**FA 21:1**

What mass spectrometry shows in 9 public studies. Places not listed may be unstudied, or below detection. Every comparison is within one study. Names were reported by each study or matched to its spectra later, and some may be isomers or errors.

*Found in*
• ear skin (Mus musculus); 2 studies
• feces (Mus musculus); 2 studies
• basal ganglia (Mus musculus); 2 studies
• cerebellum (Mus musculus); 2 studies
• cerebral cortex (Mus musculus); 2 studies
• hippocampus (Mus musculus); 2 studies
• hypothalamus (Mus musculus); 2 studies
• medulla (Mus musculus); 2 studies
• midbrain (Mus musculus); 2 studies
• olfactory bulb (Mus musculus); 2 studies
• pons (Mus musculus); 2 studies
• thalamus (Mus musculus); 2 studies
• melanoma xenograft tumor (Homo sapiens with Mus musculus); 1 study
• feces (Homo sapiens); 1 study
• brain (Mesocricetus auratus); 1 study
• adrenal gland (Mus musculus); 1 study
• brown adipose tissue (Mus musculus); 1 study
• kidney (Mus musculus); 1 study
• small intestine (Mus musculus); 1 study
• white adipose tissue (Mus musculus); 1 study
• blood plasma (Mus musculus); 1 study
• extensor digitorum longus muscle (Mus musculus); 1 study
• soleus muscle (Mus musculus); 1 study

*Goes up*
• ear skin of mice at 10 weeks of age; Spade vs wild type at 10 weeks: 2.9x (n=3)

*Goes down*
• WM3000 human melanoma xenograft tumors in mice; long-chain triglyceride ketogenic diet vs control diet: 1.9x (n=12)
• WM3000 human melanoma xenograft tumors in mice; LCT-MCT ketogenic diet vs control diet: 1.6x (n=12)